Ube2d2b Ubiquitin-conjugating enzyme E2 D2B, Rattus norvegicus

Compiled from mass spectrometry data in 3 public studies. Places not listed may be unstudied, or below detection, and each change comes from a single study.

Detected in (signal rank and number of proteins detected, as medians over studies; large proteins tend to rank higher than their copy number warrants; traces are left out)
* testis — no. 600 of 2900 (3 studies, 280 to 1000)
* skeletal muscle — no. 630 of 2600 (2 studies, 450 to 810)
* lung — no. 870 of 3900 (2 studies, 850 to 880)
* kidney — no. 1000 of 4000 (2 studies, 950 to 1100)
* spleen — no. 820 of 2600 (1 study)

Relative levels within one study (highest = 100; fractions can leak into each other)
* skeletal muscle 100, testis 72, brain 52, lung 39, down to liver 27
* testis 100, kidney 34, skeletal muscle 32, lung 29

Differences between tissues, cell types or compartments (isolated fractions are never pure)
* Rattus norvegicus; skeletal muscle vs heart: 4.1x higher (n=8, technical repeats)
* Rattus norvegicus; testis vs liver, both fresh frozen: quantified only in testis frozen (n=4)
* Rattus norvegicus; testis vs kidney: 3.1x higher (n=4)